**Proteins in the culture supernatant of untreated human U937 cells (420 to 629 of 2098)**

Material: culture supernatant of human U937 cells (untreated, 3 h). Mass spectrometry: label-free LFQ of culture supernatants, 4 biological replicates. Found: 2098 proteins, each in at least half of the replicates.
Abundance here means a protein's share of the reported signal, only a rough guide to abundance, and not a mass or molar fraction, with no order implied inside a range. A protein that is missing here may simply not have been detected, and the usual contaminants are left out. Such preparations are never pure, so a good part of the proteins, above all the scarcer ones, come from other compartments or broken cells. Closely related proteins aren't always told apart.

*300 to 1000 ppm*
ABCE1 (ATP-binding cassette sub-family E member 1): annotated in: cytoplasm and mitochondrion; ABCF1 (ATP-binding cassette sub-family F member 1): annotated in: cytoplasm and nucleus; ABRACL (Costars family protein ABRACL); ACAT1 (Acetyl-CoA acetyltransferase, mitochondrial): annotated in: mitochondrion; ACO1 (Cytoplasmic aconitate hydratase): annotated in: cytoplasm and cytosol; ACOT7 (Cytosolic acyl coenzyme A thioester hydrolase): annotated in: cytoplasm and cytosol; ACTA1/ACTC1/ACTG2/… (Actin, alpha skeletal muscle): annotated in: cytoplasm and cytoskeleton; ADI1 (Acireductone dioxygenase): annotated in: cytoplasm and nucleus; ADK (Adenosine kinase): annotated in: nucleus and cytoplasm; ADSL (Adenylosuccinate lyase); APLP2 (Amyloid beta precursor like protein 2): annotated in: cell membrane and nucleus; ARCN1 (Coatomer subunit delta): annotated in: cytoplasm and Golgi; ATP5F1B (ATP synthase F(1) complex subunit beta, mitochondrial): annotated in: mitochondrion; BLVRB (Flavin reductase (NADPH)): annotated in: cytoplasm; BTK (Tyrosine-protein kinase BTK): annotated in: cytoplasm and cell membrane; CAPRIN1 (Caprin-1): annotated in: cytoplasm and cytoplasmic ribonucleoprotein granule; CDV3 (Protein CDV3 homolog): annotated in: cytoplasm; CLIC4 (Chloride intracellular channel protein 4): annotated in: cytoplasm and cytoskeleton; CNBP (CCHC-type zinc finger nucleic acid binding protein): annotated in: nucleus and cytoplasm; COPA (Coatomer subunit alpha): annotated in: cytoplasm and Golgi; CYCS (Cytochrome c): annotated in: mitochondrion; DCTPP1 (dCTP pyrophosphatase 1): annotated in: mitochondrion and nucleus; DDX3X/DDX3Y (ATP-dependent RNA helicase DDX3X): annotated in: cell membrane and nucleus; DDX5 (Probable ATP-dependent RNA helicase DDX5): annotated in: nucleus and nucleolus; DNPH1 (5-hydroxymethyl-dUMP N-hydrolase): annotated in: cytoplasm and nucleus.
DSTN (Destrin); EIF2A (Eukaryotic translation initiation factor 2A); EIF3G (Eukaryotic translation initiation factor 3 subunit G): annotated in: cytoplasm and nucleus; EIF4A3 (Eukaryotic initiation factor 4A-III): annotated in: nucleus and cytoplasm; EIF4G1 (Eukaryotic translation initiation factor 4 gamma 1): annotated in: cytoplasm and nucleus; ELOB (Elongin-B): annotated in: nucleus; FAM107B (Protein FAM107B); FARSB (Phenylalanine--tRNA ligase beta subunit): annotated in: cytoplasm; FERMT3 (Fermitin family homolog 3): annotated in: cell projection and podosome; GGCT (Gamma-glutamylcyclotransferase); GSPT1 (Eukaryotic peptide chain release factor GTP-binding subunit ERF3A); GSS (Glutathione synthetase); HNRNPM (Heterogeneous nuclear ribonucleoprotein M): annotated in: nucleus and nucleolus; IARS1 (Isoleucine--tRNA ligase, cytoplasmic): annotated in: cytoplasm and cytosol; IDE (Insulin-degrading enzyme): annotated in: cytoplasm and cytosol; IDI1 (Isopentenyl-diphosphate Delta-isomerase 1): annotated in: peroxisome; ITPA (Inosine triphosphate pyrophosphatase): annotated in: cytoplasm; KLC1 (Kinesin light chain 1): annotated in: cell projection and growth cone; LARS1 (Leucine--tRNA ligase, cytoplasmic): annotated in: cytoplasm; LRRFIP1 (Leucine-rich repeat flightless-interacting protein 1): annotated in: nucleus and cytoplasm; MARCKS (Myristoylated alanine-rich C-kinase substrate): annotated in: cell membrane and cytoplasm; MATR3 (Matrin-3): annotated in: nucleus; NAA15 (N-alpha-acetyltransferase 15, NatA auxiliary subunit): annotated in: cytoplasm and nucleus; NAMPT (Nicotinamide phosphoribosyltransferase): annotated in: nucleus and cytoplasm; NSF (Vesicle-fusing ATPase): annotated in: cytoplasm.
NUTF2 (Nuclear transport factor 2): annotated in: cytoplasm and cytosol; PCBP2 (Poly(rC)-binding protein 2): annotated in: nucleus and cytoplasm; PDE6D (Retinal rod rhodopsin-sensitive cGMP 3',5'-cyclic phosphodiesterase subunit delta): annotated in: cytoplasm and cytosol; PFKP (ATP-dependent 6-phosphofructokinase, platelet type): annotated in: cytoplasm; PGLS (6-phosphogluconolactonase): annotated in: cytoplasm; PPM1G (Protein phosphatase 1G): annotated in: cytoplasm and membrane; PPP1CA (Serine/threonine-protein phosphatase PP1-alpha catalytic subunit): annotated in: cytoplasm and nucleus; PPP2R2A (Serine/threonine-protein phosphatase 2A 55 kDa regulatory subunit B alpha isoform); PRDX2 (Peroxiredoxin-2): annotated in: cytoplasm; PRDX5 (Peroxiredoxin-5, mitochondrial): annotated in: mitochondrion and cytoplasm; PRMT1 (Protein arginine N-methyltransferase 1): annotated in: nucleus and nucleoplasm; PSMB2 (Proteasome subunit beta type-2): annotated in: cytoplasm and nucleus; PSMD2 (26S proteasome non-ATPase regulatory subunit 2); PSMD6 (26S proteasome non-ATPase regulatory subunit 6); PYCARD (Apoptosis-associated speck-like protein containing a CARD): annotated in: cytoplasm and inflammasome; QARS1 (Glutamine--tRNA ligase): annotated in: cytoplasm and cytosol; RAB11B/RAB11A (Ras-related protein Rab-11B): annotated in: recycling endosome membrane and cytoplasmic vesicle; RAB7A (Ras-related protein Rab-7a): annotated in: cytoplasmic vesicle and phagosome membrane; RBMX/RBMXL1 (RNA-binding motif protein, X chromosome): annotated in: nucleus; RPL23 (Large ribosomal subunit protein uL14): annotated in: cytoplasm; RPL27 (Large ribosomal subunit protein eL27): annotated in: cytoplasm and cytosol; RPL27A (Large ribosomal subunit protein uL15): annotated in: cytoplasm; RPL35A (Large ribosomal subunit protein eL33): annotated in: cytoplasm; RPS10-NUDT3 (Small ribosomal subunit protein eS10); RPS13 (Small ribosomal subunit protein uS15): annotated in: cytoplasm and nucleus.
RPS15A (Small ribosomal subunit protein uS8): annotated in: cytoplasm and nucleus; RPS7 (Small ribosomal subunit protein eS7): annotated in: cytoplasm and cytoskeleton; RUVBL1 (RuvB-like 1): annotated in: nucleus and nucleoplasm; SF3B3 (Splicing factor 3B subunit 3): annotated in: nucleus; SH3BGRL3 (SH3 domain-binding glutamic acid-rich-like protein 3): annotated in: cytoplasm and cytosol; SMS (Spermine synthase); SNRPD2 (Small nuclear ribonucleoprotein Sm D2): annotated in: cytoplasm and cytosol; SNRPF (Small nuclear ribonucleoprotein F): annotated in: cytoplasm and cytosol; SPTAN1 (Spectrin alpha chain, non-erythrocytic 1): annotated in: cytoplasm and cytoskeleton; SPTBN1 (Spectrin beta chain, non-erythrocytic 1): annotated in: cytoplasm and cytoskeleton; SRSF3 (Serine/arginine-rich splicing factor 3): annotated in: nucleus and cytoplasm; SRSF6 (Serine/arginine-rich splicing factor 6): annotated in: nucleus; SULT1A1/SULT1A2 (Sulfotransferase 1A1): annotated in: cytoplasm; TIPRL (TIP41-like protein): annotated in: cytoplasm; TXNDC5 (Thioredoxin domain-containing protein 5): annotated in: endoplasmic reticulum; TXNRD1 (Thioredoxin reductase 1, cytoplasmic): annotated in: cytoplasm and nucleus; WARS1 (Tryptophan--tRNA ligase, cytoplasmic): annotated in: cytoplasm; XPNPEP1 (Xaa-Pro aminopeptidase 1): annotated in: cytoplasm and cytosol; XPO1 (Exportin-1): annotated in: cytoplasm and nucleus.

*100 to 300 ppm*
ADA (Adenosine deaminase): annotated in: cell membrane and cell junction; AIMP1 (Aminoacyl tRNA synthase complex-interacting multifunctional protein 1): annotated in: nucleus and cytoplasm; ALDH16A1 (Aldehyde dehydrogenase family 16 member A1); ANP32E (Acidic leucine-rich nuclear phosphoprotein 32 family member E): annotated in: cytoplasm and nucleus; ANXA1 (Annexin A1): annotated in: nucleus and cytoplasm; APRT (Adenine phosphoribosyltransferase): annotated in: cytoplasm; ARF3/ARF1 (ADP-ribosylation factor 3): annotated in: Golgi and cytoplasm; ATG3 (Ubiquitin-like-conjugating enzyme ATG3): annotated in: cytoplasm; ATP5F1A (ATP synthase F(1) complex subunit alpha, mitochondrial): annotated in: mitochondrion and cell membrane; ATP6V1A (V-type proton ATPase catalytic subunit A): annotated in: cytoplasm and cytosol; BANF1 (Barrier-to-autointegration factor): annotated in: nucleus and chromosome; BLVRA (Biliverdin reductase A): annotated in: cytoplasm and cytosol; BOLA2 (BolA-like protein 2): annotated in: cytoplasm and nucleus; BPNT1 (3'(2'),5'-bisphosphate nucleotidase 1); BZW2 (eIF5-mimic protein 1): annotated in: cytoplasm; CALU (Calumenin): annotated in: endoplasmic reticulum and Golgi; CDK1 (Cyclin-dependent kinase 1): annotated in: nucleus and cytoplasm; CHMP4B (Charged multivesicular body protein 4b): annotated in: cytoplasm and cytosol; CHORDC1 (Cysteine and histidine-rich domain-containing protein 1); CMPK1 (UMP-CMP kinase): annotated in: nucleus and cytoplasm; COPB2 (Coatomer subunit beta'): annotated in: cytoplasm and cytosol; CS (Citrate synthase, mitochondrial): annotated in: mitochondrion; DBNL (Drebrin-like protein): annotated in: cytoplasm and cytoskeleton; DCXR (L-xylulose reductase): annotated in: membrane; DDX17 (Probable ATP-dependent RNA helicase DDX17): annotated in: nucleus and nucleolus; DDX21 (Nucleolar RNA helicase 2): annotated in: nucleus and nucleolus; DEF6 (Differentially expressed in FDCP 6 homolog): annotated in: cytoplasm and cell membrane; DHX15 (ATP-dependent RNA helicase DHX15): annotated in: nucleus and nucleolus.
EFTUD2 (116 kDa U5 small nuclear ribonucleoprotein component): annotated in: nucleus; ELAVL1 (ELAV-like protein 1): annotated in: cytoplasm and nucleus; ELOC (Elongin-C): annotated in: nucleus; ENSA (Alpha-endosulfine): annotated in: cytoplasm; ETF1 (Eukaryotic peptide chain release factor subunit 1): annotated in: cytoplasm; FEN1 (Flap endonuclease 1): annotated in: nucleus and nucleolus; FUBP1 (Far upstream element-binding protein 1): annotated in: nucleus; GFUS (GDP-L-fucose synthase); GLUD1 (Glutamate dehydrogenase 1, mitochondrial): annotated in: mitochondrion and endoplasmic reticulum; HARS1 (Histidine--tRNA ligase, cytoplasmic): annotated in: cytoplasm; HINT1 (Adenosine 5'-monophosphoramidase HINT1): annotated in: cytoplasm and nucleus; HMGCS1 (Hydroxymethylglutaryl-CoA synthase, cytoplasmic): annotated in: cytoplasm; HNRNPF (Heterogeneous nuclear ribonucleoprotein F): annotated in: nucleus and nucleoplasm; HYOU1 (Hypoxia up-regulated protein 1): annotated in: endoplasmic reticulum; IGFBP2 (Insulin-like growth factor-binding protein 2): annotated in: secreted; IGFBP7 (Insulin-like growth factor-binding protein 7): annotated in: secreted; KIF5B (Kinesin-1 heavy chain): annotated in: cytoplasm and cytoskeleton; KPNA2 (Importin subunit alpha-1): annotated in: cytoplasm and nucleus; LMNB1 (Lamin-B1): annotated in: nucleus; LRRC47 (Leucine-rich repeat-containing protein 47); LSM5 (U6 snRNA-associated Sm-like protein LSm5): annotated in: nucleus; LSP1 (Lymphocyte-specific protein 1): annotated in: cell membrane; LUC7L2 (Putative RNA-binding protein Luc7-like 2): annotated in: nucleus and nucleoplasm; MAPK1 (Mitogen-activated protein kinase 1): annotated in: cytoplasm and cytoskeleton; METAP2 (Methionine aminopeptidase 2): annotated in: cytoplasm; MKI67 (Proliferation marker protein Ki-67): annotated in: chromosome and nucleus; MYDGF (Myeloid-derived growth factor): annotated in: secreted and endoplasmic reticulum; NAP1L4 (Nucleosome assembly protein 1-like 4): annotated in: nucleus and cytoplasm.
NAPA (Alpha-soluble NSF attachment protein): annotated in: cell membrane; NRDC (Nardilysin): annotated in: mitochondrion and cell projection; NUDT5 (ADP-sugar pyrophosphatase): annotated in: nucleus; OTUB1 (Ubiquitin thioesterase OTUB1): annotated in: cytoplasm; PCNP (PEST proteolytic signal-containing nuclear protein): annotated in: nucleus; PDXK (Pyridoxal kinase): annotated in: cytoplasm and cytosol; PFDN1 (Prefoldin subunit 1); PFDN5 (Prefoldin subunit 5): annotated in: nucleus and cytoplasm; PGM2 (Phosphopentomutase): annotated in: cytoplasm and cytosol; PLPBP (Pyridoxal phosphate homeostasis protein); PMM2 (Phosphomannomutase 2): annotated in: cytoplasm; PREP (Prolyl endopeptidase): annotated in: cytoplasm; PRMT5 (Protein arginine N-methyltransferase 5): annotated in: cytoplasm and nucleus; PSMB1 (Proteasome subunit beta type-1): annotated in: cytoplasm and nucleus; PSMB7 (Proteasome subunit beta type-7): annotated in: cytoplasm and nucleus; PSMC1 (26S proteasome regulatory subunit 4): annotated in: cytoplasm and nucleus; PSMC3 (26S proteasome regulatory subunit 6A): annotated in: cytoplasm and nucleus; PSMC4 (26S proteasome regulatory subunit 6B): annotated in: cytoplasm and nucleus; PSMC5 (26S proteasome regulatory subunit 8): annotated in: cytoplasm and nucleus; PSMC6 (26S proteasome regulatory subunit 10B): annotated in: cytoplasm and nucleus; PSMD1 (26S proteasome non-ATPase regulatory subunit 1); PSMD12 (26S proteasome non-ATPase regulatory subunit 12); PSMD3 (26S proteasome non-ATPase regulatory subunit 3); PSMD4 (26S proteasome non-ATPase regulatory subunit 4); PYGB (Glycogen phosphorylase, brain form); RANGAP1 (Ran GTPase-activating protein 1): annotated in: cytoplasm and nucleus; RPA1 (Replication protein A 70 kDa DNA-binding subunit): annotated in: nucleus and pml body; RPL21 (Large ribosomal subunit protein eL21): annotated in: cytoplasm and cytosol.
RPL24 (Large ribosomal subunit protein eL24): annotated in: cytoplasm; RPL34 (Large ribosomal subunit protein eL34): annotated in: cytoplasm and cytosol; RPL36 (Large ribosomal subunit protein eL36): annotated in: cytoplasm and cytosol; RPL9 (Large ribosomal subunit protein uL6): annotated in: cytoplasm; RPS23 (Small ribosomal subunit protein uS12): annotated in: cytoplasm and cytosol; RPS24 (Small ribosomal subunit protein eS24): annotated in: cytoplasm and nucleus; SDF4 (45 kDa calcium-binding protein): annotated in: Golgi and cytoplasm; SERPINB6 (Serpin B6): annotated in: cytoplasm; SF3A1 (Splicing factor 3A subunit 1): annotated in: nucleus; SF3B2 (Splicing factor 3B subunit 2): annotated in: nucleus; SKP1 (S-phase kinase-associated protein 1); SMC2 (Structural maintenance of chromosomes protein 2): annotated in: nucleus and cytoplasm; SMC4 (Structural maintenance of chromosomes protein 4): annotated in: nucleus and cytoplasm; SRP14 (Signal recognition particle 14 kDa protein): annotated in: cytoplasm; SUB1 (Activated RNA polymerase II transcriptional coactivator p15): annotated in: nucleus; SUMO1 (Small ubiquitin-related modifier 1): annotated in: nucleus and cytoplasm; TCEA1 (Transcription elongation factor A protein 1): annotated in: nucleus; THOP1 (Thimet oligopeptidase): annotated in: cytoplasm; TSNAX (Translin-associated protein X): annotated in: cytoplasm and perinuclear region; TUBA4A (Tubulin alpha-4A chain): annotated in: cytoplasm and cytoskeleton; TYMS (Thymidylate synthase): annotated in: nucleus and cytoplasm; UBE2I (SUMO-conjugating enzyme UBC9): annotated in: nucleus and cytoplasm; UBE2K (Ubiquitin-conjugating enzyme E2 K): annotated in: cytoplasm; UBE2L3 (Ubiquitin-conjugating enzyme E2 L3): annotated in: nucleus and cytoplasm; UBE2V1 (Ubiquitin-conjugating enzyme E2 variant 1): annotated in: nucleus; UCHL3 (Ubiquitin carboxyl-terminal hydrolase isozyme L3): annotated in: cytoplasm; USP5 (Ubiquitin carboxyl-terminal hydrolase 5): annotated in: cytoplasm and stress granule; VBP1 (Prefoldin subunit 3): annotated in: cytoplasm and nucleus.
VTA1 (Vacuolar protein sorting-associated protein VTA1 homolog): annotated in: cytoplasm and endosome membrane; WAS (Actin nucleation-promoting factor WAS): annotated in: cytoplasm and cytoskeleton; WIPF1 (WAS/WASL-interacting protein family member 1): annotated in: cytoplasmic vesicle and cytoplasm; XPO5 (Exportin-5): annotated in: nucleus and cytoplasm.